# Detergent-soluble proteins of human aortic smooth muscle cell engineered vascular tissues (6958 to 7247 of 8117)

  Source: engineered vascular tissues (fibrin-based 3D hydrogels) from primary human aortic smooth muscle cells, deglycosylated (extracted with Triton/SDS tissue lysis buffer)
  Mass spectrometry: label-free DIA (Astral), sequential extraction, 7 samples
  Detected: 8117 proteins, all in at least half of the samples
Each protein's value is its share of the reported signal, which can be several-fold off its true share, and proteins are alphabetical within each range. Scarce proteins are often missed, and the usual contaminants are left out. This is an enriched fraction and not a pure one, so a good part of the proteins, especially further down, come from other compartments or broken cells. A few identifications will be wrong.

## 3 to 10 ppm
  ARHGAP31 (Rho GTPase-activating protein 31) [Q2M1Z3]: usual location: cell projection and lamellipodium
  ARID4B (AT-rich interactive domain-containing protein 4B) [Q4LE39]: usual location: nucleus and cytoplasm
  ATAD2 (ATPase family AAA domain-containing protein 2) [Q6PL18]: usual location: nucleus
  B3GALNT1 (UDP-GalNAc:beta-1,3-N-acetylgalactosaminyltransferase 1) [O75752]: usual location: Golgi
  C18H16orf87 (UPF0547 protein C16orf87 homolog) [Q32KT0]
  DCAF10 (DDB1- and CUL4-associated factor 10) [Q5QP82]
  DGCR8 (Microprocessor complex subunit DGCR8) [Q8WYQ5]: usual location: nucleus and nucleolus
  DMD (Dystrophin) [P11532]: usual location: cell membrane and sarcolemma
  DTWD2 (tRNA-uridine aminocarboxypropyltransferase 2) [Q8NBA8]: usual location: cytoplasm and nucleus
  DUSP11 (RNA/RNP complex-1-interacting phosphatase) [O75319]: usual location: nucleus
  ELL (RNA polymerase II elongation factor ELL) [P55199]: usual location: nucleus and cajal body
  ENGASE (Cytosolic endo-beta-N-acetylglucosaminidase) [Q8NFI3]: usual location: cytoplasm and cytosol
  EVI2B (Protein EVI2B) [P34910]: usual location: membrane
  FBXL3 (F-box/LRR-repeat protein 3) [Q9UKT7]: usual location: nucleus and cytoplasm
  FEZ1 (Fasciculation and elongation protein zeta-1) [Q99689]: usual location: cytoplasm and cytoskeleton
  FEZ2 (Fasciculation and elongation protein zeta-2) [Q9UHY8]
  FOSL1 (Fos-related antigen 1) [P15407]: usual location: nucleus
  GDPGP1 (GDP-D-glucose phosphorylase 1) [Q6ZNW5]: usual location: cytoplasm
  GFOD2 (Glucose-fructose oxidoreductase domain-containing protein 2) [Q3B7J2]: usual location: secreted and extracellular space
  GTF2H4 (General transcription factor IIH subunit 4) [Q92759]: usual location: nucleus
  HAUS6 (HAUS augmin-like complex subunit 6) [Q7Z4H7]: usual location: cytoplasm and cytoskeleton
  HSD3B7 (3 beta-hydroxysteroid dehydrogenase type 7) [Q9H2F3]: usual location: endoplasmic reticulum
  HTR2B (5-hydroxytryptamine receptor 2B) [P41595]: usual location: cell membrane and synapse
  IBTK (Inhibitor of Bruton tyrosine kinase) [Q9P2D0]: usual location: cytoplasm and membrane
  IMPA2 (Inositol monophosphatase 2) [O14732]: usual location: cytoplasm
  KICS2 (KICSTOR subunit 2) [Q96MD2]: usual location: lysosome
  MAD2L1BP (MAD2L1-binding protein) [Q15013]: usual location: nucleus and cytoplasm
  MKLN1 (Muskelin) [Q9UL63]: usual location: cytoplasm and cytosol
  MRGBP (MRG/MORF4L-binding protein) [Q9NV56]: usual location: nucleus
  MRPL42 (Large ribosomal subunit protein mL42) [Q9Y6G3]: usual location: mitochondrion
  NCALD (Neurocalcin-delta) [P61601]
  NIPBL (Nipped-B-like protein) [Q6KC79]: usual location: nucleus and chromosome
  PAPOLG (Poly(A) polymerase gamma) [Q9BWT3]: usual location: nucleus
  PCDH18 (Protocadherin-18) [Q9HCL0]: usual location: cell membrane
  PIBF1 (Progesterone-induced-blocking factor 1) [Q8WXW3]: usual location: cytoplasm and cytoskeleton
  POLR3GL (DNA-directed RNA polymerase III subunit RPC7-like) [Q9BT43]: usual location: nucleus
  PTCD1 (Pentatricopeptide repeat-containing protein 1, mitochondrial) [O75127]: usual location: mitochondrion
  PTPRB (Receptor-type tyrosine-protein phosphatase beta) [P23467]: usual location: membrane
  PWWP2A (PWWP domain-containing protein 2A) [Q96N64]: usual location: nucleus
  PXMP2 (Peroxisomal membrane protein 2) [Q9NR77]: usual location: peroxisome
  RANGRF (Ran guanine nucleotide release factor) [Q9HD47]: usual location: nucleus and cytoplasm
  RCBTB2 (RCC1 and BTB domain-containing protein 2) [O95199]: usual location: cytoplasmic vesicle and secretory vesicle
  RHBDD2 (Rhomboid domain-containing protein 2) [Q6NTF9]: usual location: Golgi
  RNF169 (E3 ubiquitin-protein ligase RNF169) [Q8NCN4]: usual location: chromosome and nucleus
  RPF1 (Ribosome production factor 1) [Q9H9Y2]: usual location: nucleus and nucleolus
  SENP6 (Sentrin-specific protease 6) [Q9GZR1]: usual location: nucleus
  SETD1A (Histone-lysine N-methyltransferase SETD1A) [O15047]: usual location: nucleus and chromosome
  SGMS2 (Phosphatidylcholine:ceramide cholinephosphotransferase 2) [Q8NHU3]: usual location: cell membrane and Golgi
  SIAH1 (E3 ubiquitin-protein ligase SIAH1) [Q8IUQ4]: usual location: cytoplasm and nucleus
  SLC25A42 (Mitochondrial coenzyme A transporter SLC25A42) [Q86VD7]: usual location: mitochondrion
  SLCO3A1 (Solute carrier organic anion transporter family member 3A1) [Q8HYW2]: usual location: basolateral cell membrane and apical cell membrane
  SLU7 (Pre-mRNA-splicing factor SLU7) [O95391]: usual location: nucleus and cytoplasm
  SPRED1 (Sprouty-related, EVH1 domain-containing protein 1) [Q7Z699]: usual location: cell membrane and membrane
  TARS3 (Threonine--tRNA ligase 2, cytoplasmic) [A2RTX5]: usual location: cytoplasm and nucleus
  TBC1D25 (TBC1 domain family member 25) [Q3MII6]: usual location: cytoplasm and cytoplasmic vesicle
  TBP (TATA-box-binding protein) [P20226]: usual location: nucleus
  TCEA2 (Transcription elongation factor A protein 2) [Q15560]: usual location: nucleus
  TMEM147 (BOS complex subunit TMEM147) [Q3SZR6]: usual location: endoplasmic reticulum and nucleus
  TRAF1 (TNF receptor-associated factor 1) [Q13077]
  ZCCHC3 (Zinc finger CCHC domain-containing protein 3) [Q9NUD5]: usual location: cytoplasm
  ZFAND5 (AN1-type zinc finger protein 5) [O76080]: usual location: cytoplasm
  ZMAT2 (Zinc finger matrin-type protein 2) [Q96NC0]: usual location: nucleus

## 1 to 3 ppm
  A0A0J9YY99 (Ig-like domain-containing protein)
  AADAT (Kynurenine/alpha-aminoadipate aminotransferase, mitochondrial) [Q8N5Z0]: usual location: mitochondrion
  ABHD2 (Monoacylglycerol lipase ABHD2) [P08910]: usual location: cell projection and cilium
  ABL2 (Tyrosine-protein kinase ABL2) [P42684]: usual location: cytoplasm and cytoskeleton
  ADAMTS5 (A disintegrin and metalloproteinase with thrombospondin motifs 5) [Q9UNA0]: usual location: secreted and extracellular space
  ADCK1 (AarF domain-containing protein kinase 1) [Q86TW2]: usual location: mitochondrion
  ALPL (Alkaline phosphatase, tissue-nonspecific isozyme) [P05186]: usual location: cell membrane and extracellular vesicle membrane
  AMOTL1 (Angiomotin-like protein 1) [Q8IY63]: usual location: cell junction and tight junction
  ANKRD27 (Ankyrin repeat domain-containing protein 27) [Q96NW4]: usual location: early endosome and late endosome
  ANO8 (Anoctamin-8) [Q9HCE9]: usual location: cell membrane
  AP4B1 (AP-4 complex subunit beta-1) [Q9Y6B7]: usual location: Golgi
  AP5B1 (AP-5 complex subunit beta-1) [Q2VPB7]
  APBB1 (Amyloid beta precursor protein binding family B member 1) [O00213]: usual location: cell membrane and cytoplasm
  ARHGEF10L (Rho guanine nucleotide exchange factor 10-like protein) [Q9HCE6]: usual location: cytoplasm
  ARRDC3 (Arrestin domain-containing protein 3) [Q0VCA2]: usual location: cytoplasm and cell membrane
  ASXL2 (Putative Polycomb group protein ASXL2) [Q76L83]: usual location: nucleus
  ATAD3B (ATPase family AAA domain-containing protein 3B) [Q5T9A4]: usual location: mitochondrion
  ATAT1 (Alpha-tubulin N-acetyltransferase 1) [Q5SQI0]: usual location: cytoplasm and membrane
  ATF6B (Cyclic AMP-dependent transcription factor ATF-6 beta) [Q99941]: usual location: endoplasmic reticulum and nucleus
  BAIAP2 (BAR/IMD domain-containing adapter protein 2) [Q9UQB8]: usual location: cytoplasm and membrane
  BAZ2B (Bromodomain adjacent to zinc finger domain protein 2B) [Q9UIF8]: usual location: nucleus
  BCL2L12 (Bcl-2-like protein 12) [Q9HB09]
  BDKRB2 (B2 bradykinin receptor) [P30411]: usual location: cell membrane
  BMP2 (Bone morphogenetic protein 2) [P12643]: usual location: secreted
  C1orf43 (Protein C1orf43) [Q9BWL3]: usual location: membrane and Golgi
  CALCOCO1 (Calcium-binding and coiled-coil domain-containing protein 1) [Q9P1Z2]: usual location: cytoplasm and nucleus
  CAPN15 (Calpain-15) [O75808]
  CBX4 (E3 SUMO-protein ligase CBX4) [O00257]: usual location: nucleus
  CBX8 (Chromobox protein homolog 8) [Q9HC52]: usual location: nucleus
  CCDC32 (Coiled-coil domain-containing protein 32) [Q9BV29]: usual location: membrane and coated pit
  CCN3 (CCN family member 3) [P48745]: usual location: secreted and cytoplasm
  CCNT1 (Cyclin-T1) [O60563]: usual location: nucleus
  CDR2 (Cerebellar degeneration-related protein 2) [Q01850]
  CEBPD (CCAAT/enhancer-binding protein delta) [P49716]: usual location: nucleus
  CEP135 (Centrosomal protein of 135 kDa) [Q66GS9]: usual location: cytoplasm and cytoskeleton
  CEP192 (Centrosomal protein of 192 kDa) [Q8TEP8]: usual location: cytoplasm and cytoskeleton
  CFB (Complement factor B) [P00751]: usual location: secreted and cell surface
  CHD1 (Chromodomain-helicase-DNA-binding protein 1) [O14646]: usual location: nucleus and cytoplasm
  CHD3 (Chromodomain-helicase-DNA-binding protein 3) [Q12873]: usual location: nucleus and pml body
  CHD9 (Chromodomain-helicase-DNA-binding protein 9) [Q3L8U1]: usual location: cytoplasm and nucleus
  CHEK2 (Serine/threonine-protein kinase Chk2) [O96017]: usual location: nucleus and pml body
  CHKA (Choline kinase alpha) [P35790]: usual location: cytoplasm and cytosol
  CHURC1 (Protein Churchill) [Q2HJG7]
  CIBAR1 (CBY1-interacting BAR domain-containing protein 1) [A1XBS5]: usual location: cytoplasm and cytoskeleton
  CINP (Cyclin-dependent kinase 2-interacting protein) [Q9BW66]: usual location: nucleus
  CIP2A (Protein CIP2A) [Q8TCG1]: usual location: cytoplasm and chromosome
  CLCN4 (H(+)/Cl(-) exchange transporter 4) [P51793]: usual location: early endosome membrane and late endosome membrane
  CLIP3 (CAP-Gly domain-containing linker protein 3) [Q96DZ5]: usual location: cell membrane and cytoplasm
  COLEC10 (Collectin-10) [Q9Y6Z7]: usual location: secreted and Golgi
  CREB3L2 (Cyclic AMP-responsive element-binding protein 3-like protein 2) [Q70SY1]: usual location: endoplasmic reticulum and nucleus
  CRTC2 (CREB-regulated transcription coactivator 2) [Q53ET0]: usual location: cytoplasm and nucleus
  CTDSPL2 (CTD small phosphatase-like protein 2) [Q05D32]
  CUL9 (Cullin-9) [Q8IWT3]: usual location: cytoplasm
  CXXC1 (CXXC-type zinc finger protein 1) [Q9P0U4]: usual location: nucleus
  CXXC5 (CXXC-type zinc finger protein 5) [Q7LFL8]: usual location: nucleus and cytoplasm
  DDX10 (Probable ATP-dependent RNA helicase DDX10) [Q13206]: usual location: cytoplasm and nucleus
  DDX3Y (ATP-dependent RNA helicase DDX3Y) [O15523]: usual location: cytoplasm and nucleus
  DDX52 (Probable ATP-dependent RNA helicase DDX52) [Q9Y2R4]: usual location: nucleus and nucleolus
  DGKE (Diacylglycerol kinase epsilon) [P52429]: usual location: membrane and cytoplasm
  DHX32 (Putative pre-mRNA-splicing factor ATP-dependent RNA helicase DHX32) [Q7L7V1]: usual location: nucleus and mitochondrion
  DHX40 (Probable ATP-dependent RNA helicase DHX40) [Q8IX18]
  DHX58 (ATP-dependent RNA helicase DHX58) [Q96C10]: usual location: cytoplasm
  DMWD (Dystrophia myotonica WD repeat-containing protein) [Q09019]: usual location: cytoplasm and nucleus
  DMXL2 (DmX-like protein 2) [Q8TDJ6]: usual location: cytoplasmic vesicle and secretory vesicle
  DNER (Delta and Notch-like epidermal growth factor-related receptor) [Q8NFT8]: usual location: cell membrane
  DNMT3A (DNA (cytosine-5)-methyltransferase 3A) [Q9Y6K1]: usual location: nucleus and chromosome
  DOCK9 (Dedicator of cytokinesis protein 9) [Q9BZ29]: usual location: endomembrane system
  DTNB (Dystrobrevin beta) [O60941]: usual location: cytoplasm and postsynaptic density
  ERCC6 (DNA excision repair protein ERCC-6) [Q03468]: usual location: nucleus and chromosome
  EVI5L (EVI5-like protein) [Q96CN4]
  FAIM (Fas apoptotic inhibitory molecule 1) [Q9NVQ4]: usual location: cytoplasm
  FAT4 (Protocadherin Fat 4) [Q6V0I7]: usual location: membrane
  FBXO44 (F-box only protein 44) [Q9H4M3]
  FBXW8 (F-box/WD repeat-containing protein 8) [Q8N3Y1]: usual location: cytoplasm and perinuclear region
  FCF1 (rRNA-processing protein FCF1 homolog) [Q32PD0]: usual location: nucleus and nucleolus
  FYTTD1 (UAP56-interacting factor) [Q96QD9]: usual location: nucleus and nucleoplasm
  GANC (Neutral alpha-glucosidase C) [Q8TET4]
  GAP43 (Neuromodulin) [P17677]: usual location: cell membrane and cell projection
  GARRE1 (Granule associated Rac and RHOG effector protein 1) [O15063]: usual location: cytoplasm and p-body
  GGNBP2 (Gametogenetin-binding protein 2) [Q9H3C7]: usual location: cytoplasmic vesicle
  GID4 (Glucose-induced degradation protein 4 homolog) [Q8IVV7]
  GPR180 (Integral membrane protein GPR180) [Q86V85]: usual location: membrane
  GRAMD1B (Protein Aster-B) [Q3KR37]: usual location: endoplasmic reticulum and cell membrane
  GRK6 (G protein-coupled receptor kinase 6) [P43250]: usual location: membrane
  GSTM4 (Glutathione S-transferase Mu 4) [Q03013]: usual location: cytoplasm
  HAAO (3-hydroxyanthranilate 3,4-dioxygenase) [P46952]: usual location: cytoplasm and cytosol
  HAUS1 (HAUS augmin-like complex subunit 1) [Q96CS2]: usual location: cytoplasm and cytoskeleton
  HAUS5 (HAUS augmin-like complex subunit 5) [O94927]: usual location: cytoplasm and cytoskeleton
  HAUS8 (HAUS augmin-like complex subunit 8) [Q9BT25]: usual location: cytoplasm and cytoskeleton
  HBP1 (HMG box-containing protein 1) [O60381]: usual location: nucleus
  HDAC10 (Polyamine deacetylase HDAC10) [Q969S8]: usual location: cytoplasm and nucleus
  HMCES (Abasic site processing protein HMCES) [Q96FZ2]: usual location: chromosome
  HMG20B (SWI/SNF-related matrix-associated actin-dependent regulator of chromatin subfamily E member 1-related) [Q32L68]: usual location: nucleus and chromosome
  HMGN5 (High mobility group nucleosome-binding domain-containing protein 5) [P82970]: usual location: nucleus
  IDNK (Probable gluconokinase) [Q5T6J7]
  IFT80 (Intraflagellar transport protein 80 homolog) [Q9P2H3]: usual location: cytoplasm and cytoskeleton
  IGFBP1 (Insulin-like growth factor-binding protein 1) [P08833]: usual location: secreted
  IL1A (Interleukin-1 alpha) [P01583]: usual location: nucleus and cytoplasm
  ING4 (Inhibitor of growth protein 4) [Q3T095]: usual location: nucleus
  INPP5F (Phosphatidylinositide phosphatase SAC2) [Q9Y2H2]: usual location: membrane and clathrin-coated pit
  IRF6 (Interferon regulatory factor 6) [O14896]: usual location: nucleus and cytoplasm
  ITGA2B (Integrin alpha-IIb) [P08514]: usual location: membrane
  JMY (Junction-mediating and -regulatory protein) [Q8N9B5]: usual location: nucleus and cytoplasmic vesicle
  KANSL3 (KAT8 regulatory NSL complex subunit 3) [Q9P2N6]: usual location: nucleus and mitochondrion
  KAT6B (Histone acetyltransferase KAT6B) [Q8WYB5]: usual location: nucleus
  KCTD10 (BTB/POZ domain-containing adapter for CUL3-mediated RhoA degradation protein 3) [Q9H3F6]: usual location: nucleus
  KCTD2 (BTB/POZ domain-containing protein KCTD2) [Q14681]
  KIAA1671 (Uncharacterized protein KIAA1671) [Q9BY89]
  KLHDC3 (Kelch domain-containing protein 3) [Q58CV6]: usual location: cytoplasm
  KLHL4 (Kelch-like protein 4) [Q9C0H6]: usual location: cytoplasm and cytoskeleton
  LAGE3 (EKC/KEOPS complex subunit LAGE3) [Q14657]: usual location: cytoplasm and nucleus
  LARP1B (La-related protein 1B) [Q659C4]
  LMO4 (LIM domain transcription factor LMO4) [P61968]
  LRP11 (Low-density lipoprotein receptor-related protein 11) [Q86VZ4]: usual location: membrane
  MAB21L1 (Putative nucleotidyltransferase MAB21L1) [A4FV14]: usual location: nucleus
  MACROH2A2 (Core histone macro-H2A.2) [Q9P0M6]: usual location: nucleus and chromosome
  MAP4K2 (Mitogen-activated protein kinase kinase kinase kinase 2) [Q12851]: usual location: cytoplasm and basolateral cell membrane
  MAU2 (MAU2 chromatid cohesion factor homolog) [Q9Y6X3]: usual location: nucleus and nucleoplasm
  MED13 (Mediator of RNA polymerase II transcription subunit 13) [Q9UHV7]: usual location: nucleus
  MFSD12 (Major facilitator superfamily domain-containing protein 12) [Q6NUT3]: usual location: melanosome membrane and lysosome
  MITD1 (MIT domain-containing protein 1) [Q8WV92]: usual location: late endosome membrane and midbody
  MRM1 (rRNA methyltransferase 1, mitochondrial) [Q6IN84]: usual location: mitochondrion
  MRPS33 (Small ribosomal subunit protein mS33) [Q9Y291]: usual location: mitochondrion
  MTRF1L (Peptide chain release factor 1-like, mitochondrial) [Q9UGC7]: usual location: mitochondrion
  MYO10 (Unconventional myosin-X) [Q9HD67]: usual location: cytoplasm and cytosol
  NDC80 (Kinetochore protein NDC80 homolog) [O14777]: usual location: nucleus and chromosome
  NFAT5 (Nuclear factor of activated T-cells 5) [O94916]: usual location: nucleus and cytoplasm
  NGEF (Ephexin-1) [Q8N5V2]: usual location: cytoplasm and membrane
  NOA1 (Nitric oxide-associated protein 1) [Q8NC60]: usual location: mitochondrion
  NPHP3 (Nephrocystin-3) [Q7Z494]: usual location: cell projection and cilium
  NR1H2 (Oxysterols receptor LXR-beta) [P55055]: usual location: nucleus
  NRCAM (Neuronal cell adhesion molecule) [Q92823]: usual location: cell membrane and cell projection
  NSUN3 (tRNA (cytosine(34)-C(5))-methyltransferase, mitochondrial) [Q9H649]: usual location: mitochondrion
  NUDT14 (Uridine diphosphate glucose pyrophosphatase NUDT14) [O95848]: usual location: cytoplasm
  NUP42 (Nucleoporin NUP42) [O15504]: usual location: nucleus and nuclear pore complex
  OAS1 (2'-5'-oligoadenylate synthase 1) [P00973]: usual location: cytoplasm and mitochondrion
  OMA1 (Metalloendopeptidase OMA1, mitochondrial) [Q96E52]: usual location: mitochondrion
  P3H2 (Prolyl 3-hydroxylase 2) [Q8IVL5]: usual location: endoplasmic reticulum and sarcoplasmic reticulum
  PALM (Paralemmin-1) [O75781]: usual location: cell membrane and cell projection
  PDCD1LG2 (Programmed cell death 1 ligand 2) [Q9BQ51]: usual location: secreted and endomembrane system
  PEX2 (Peroxisome biogenesis factor 2) [P28328]: usual location: peroxisome
  PGBD3 (PiggyBac transposable element-derived protein 3) [Q8N328]: usual location: nucleus
  PIK3CB (Phosphatidylinositol 4,5-bisphosphate 3-kinase catalytic subunit beta isoform) [P42338]: usual location: cytoplasm and nucleus
  PJA2 (E3 ubiquitin-protein ligase Praja-2) [O43164]: usual location: cytoplasm and cell membrane
  PLA2G4C (Cytosolic phospholipase A2 gamma) [Q9UP65]: usual location: cell membrane and endoplasmic reticulum
  PLEKHM1 (Pleckstrin homology domain-containing family M member 1) [Q9Y4G2]: usual location: autolysosome membrane and endosome membrane
  POLI (DNA polymerase iota) [Q9UNA4]: usual location: nucleus
  POLR1E (DNA-directed RNA polymerase I subunit RPA49) [Q9GZS1]: usual location: nucleus and nucleolus
  POLR1F (DNA-directed RNA polymerase I subunit RPA43) [Q3B726]: usual location: nucleus and nucleolus
  POLR2F (DNA-directed RNA polymerases I, II, and III subunit RPABC2) [P61218]: usual location: nucleus and nucleolus
  POLR3E (DNA-directed RNA polymerase III subunit RPC5) [Q9NVU0]: usual location: nucleus
  POMT2 (Protein O-mannosyl-transferase 2) [Q9UKY4]: usual location: endoplasmic reticulum
  PRICKLE2 (Prickle-like protein 2) [Q7Z3G6]: usual location: nucleus
  PRKRIP1 (PRKR-interacting protein 1) [Q9H875]: usual location: nucleus and nucleolus
  PRR15 (Proline-rich protein 15) [Q8IV56]
  PRR5L (Proline-rich protein 5-like) [Q6MZQ0]
  RAB11FIP2 (Rab11 family-interacting protein 2) [Q7L804]: usual location: cell projection and phagocytic cup
  RAB33A (Ras-related protein Rab-33A) [Q14088]: usual location: cell membrane
  RAB7B (Ras-related protein Rab-7b) [Q96AH8]: usual location: late endosome and lysosome
  RAI1 (Retinoic acid-induced protein 1) [Q7Z5J4]: usual location: cytoplasm and nucleus
  RALGPS2 (Ras-specific guanine nucleotide-releasing factor RalGPS2) [Q86X27]: usual location: cytoplasm and cell membrane
  RASAL2 (Ras GTPase-activating protein nGAP) [Q9UJF2]
  RASSF3 (Ras association domain-containing protein 3) [Q86WH2]: usual location: cytoplasm and cytoskeleton
  RELN (Reelin) [P78509]: usual location: secreted and extracellular space
  RNASEH1 (Ribonuclease H1) [O60930]: usual location: cytoplasm
  RNF146 (E3 ubiquitin-protein ligase RNF146) [Q9NTX7]: usual location: cytoplasm and cytosol
  RNLS (Renalase) [Q5VYX0]: usual location: secreted
  RPP40 (Ribonuclease P protein subunit p40) [O75818]: usual location: nucleus and nucleolus
  RWDD2B (RWD domain-containing protein 2B) [P57060]
  S1PR2 (Sphingosine 1-phosphate receptor 2) [O95136]: usual location: cell membrane
  SAC3D1 (SAC3 domain-containing protein 1) [A6NKF1]: usual location: cytoplasm and cytoskeleton
  SERPINA4 (Kallistatin) [P29622]: usual location: secreted
  SETDB1 (Histone-lysine N-methyltransferase SETDB1) [Q15047]: usual location: nucleus and cytoplasm
  SFXN2 (Sideroflexin-2) [Q96NB2]: usual location: mitochondrion
  SIPA1L3 (Signal-induced proliferation-associated 1-like protein 3) [O60292]: usual location: apical cell membrane
  SLC25A30 (Kidney mitochondrial carrier protein 1) [Q5SVS4]: usual location: mitochondrion
  SLC38A5 (Sodium-coupled neutral amino acid transporter 5) [Q8WUX1]: usual location: cell membrane
  SLC46A1 (Proton-coupled folate transporter) [Q96NT5]: usual location: cell membrane and apical cell membrane
  SLX9 (Ribosome biogenesis protein SLX9 homolog) [Q9NSI2]: usual location: nucleus and nucleolus
  SMARCAD1 (SWI/SNF-related matrix-associated actin-dependent regulator of chromatin subfamily A containing DEAD/H box 1) [Q9H4L7]: usual location: nucleus and chromosome
  SMARCD1 (SWI/SNF-related matrix-associated actin-dependent regulator of chromatin subfamily D member 1) [Q96GM5]: usual location: nucleus
  SMPD2 (Sphingomyelin phosphodiesterase 2) [O60906]: usual location: cell membrane
  SNRK (SNF-related serine/threonine-protein kinase) [Q9NRH2]: usual location: nucleus
  SNX13 (Sorting nexin-13) [Q9Y5W8]: usual location: early endosome membrane
  SPATA18 (Mitochondria-eating protein) [Q8TC71]: usual location: cytoplasm and cytosol
  SREBF1 (Sterol regulatory element-binding protein 1) [P36956]: usual location: endoplasmic reticulum and Golgi
  STX17 (Syntaxin-17) [P56962]: usual location: endoplasmic reticulum and smooth endoplasmic reticulum membrane
  STYX (Serine/threonine/tyrosine-interacting protein) [Q8WUJ0]: usual location: nucleus and cytoplasm
  SULT1A3/SULT1A4 (Sulfotransferase 1A3) [P0DMM9]: usual location: cytoplasm
  SVEP1 (Sushi, von Willebrand factor type A, EGF and pentraxin domain-containing protein 1) [Q4LDE5]: usual location: secreted and nucleus
  TAF3 (Transcription initiation factor TFIID subunit 3) [Q5VWG9]: usual location: nucleus
  TAF9B (Transcription initiation factor TFIID subunit 9B) [Q9HBM6]: usual location: nucleus
  TAGLN3 (Transgelin-3) [Q3ZBY2]
  TANC2 (Protein TANC2) [Q9HCD6]: usual location: cell projection and dendritic spine
  TANGO6 (Transport and Golgi organization protein 6 homolog) [Q9C0B7]: usual location: membrane
  TASOR2 (Protein TASOR 2) [Q5VWN6]
  TASP1 (Threonine aspartase 1) [Q9H6P5]
  TBC1D1 (TBC1 domain family member 1) [Q86TI0]: usual location: nucleus
  TBC1D16 (TBC1 domain family member 16) [Q8TBP0]
  TBC1D9 (TBC1 domain family member 9) [Q6ZT07]
  TCEAL8 (Transcription elongation factor A protein-like 8) [Q8IYN2]: usual location: nucleus
  TDP1 (Tyrosyl-DNA phosphodiesterase 1) [Q9NUW8]: usual location: nucleus and cytoplasm
  TEK (Angiopoietin-1 receptor) [Q02763]: usual location: cell membrane and cell junction
  TGS1 (Trimethylguanosine synthase) [Q96RS0]: usual location: cytoplasm and nucleus
  THEMIS2 (Protein THEMIS2) [Q5TEJ8]: usual location: nucleus and cytoplasm
  TM7SF2 (Delta(14)-sterol reductase TM7SF2) [O76062]: usual location: microsome membrane and endoplasmic reticulum
  TMEM126B (Complex I assembly factor TMEM126B, mitochondrial) [Q8IUX1]: usual location: mitochondrion
  TMEM143 (Transmembrane protein 143) [Q96AN5]: usual location: membrane
  TMEM201 (Transmembrane protein 201) [Q5SNT2]: usual location: nucleus and cytoplasm
  TRIM44 (Tripartite motif-containing protein 44) [Q96DX7]
  TRPV4 (Transient receptor potential cation channel subfamily V member 4) [Q9HBA0]: usual location: cell membrane and apical cell membrane
  ULBP2 (UL16-binding protein 2) [Q9BZM5]: usual location: cell membrane and endoplasmic reticulum
  UNC13B (Protein unc-13 homolog B) [O14795]: usual location: cytoplasm and membrane
  USP20 (Ubiquitin carboxyl-terminal hydrolase 20) [Q9Y2K6]: usual location: cytoplasm and endoplasmic reticulum
  USP3 (Ubiquitin carboxyl-terminal hydrolase 3) [Q9Y6I4]: usual location: nucleus and cytoplasm
  UTP6 (U3 small nucleolar RNA-associated protein 6 homolog) [Q9NYH9]: usual location: nucleus and nucleolus
  WDR19 (WD repeat-containing protein 19) [Q8NEZ3]: usual location: cell projection and cilium
  WDTC1 (WD and tetratricopeptide repeats protein 1) [Q8N5D0]
  XPO6 (Exportin-6) [Q96QU8]: usual location: nucleus and cytoplasm
  ZBED1 (E3 SUMO-protein ligase ZBED1) [O96006]: usual location: nucleus and pml body
  ZER1 (Protein zer-1 homolog) [Q7Z7L7]
  ZFYVE28 (Lateral signaling target protein 2 homolog) [Q9HCC9]: usual location: cytoplasm and cytosol
  ZNF131 (Zinc finger protein 131) [P52739]: usual location: nucleus
  ZNF24 (Zinc finger protein 24) [P17028]: usual location: nucleus
  ZNF280D (Zinc finger protein 280D) [Q6N043]: usual location: nucleus
  ZNF516 (Zinc finger protein 516) [Q92618]: usual location: nucleus
  ZNF525 (Zinc finger protein 525) [Q8N782]: usual location: nucleus
  ZNF830 (Zinc finger protein 830) [Q96NB3]: usual location: nucleus and chromosome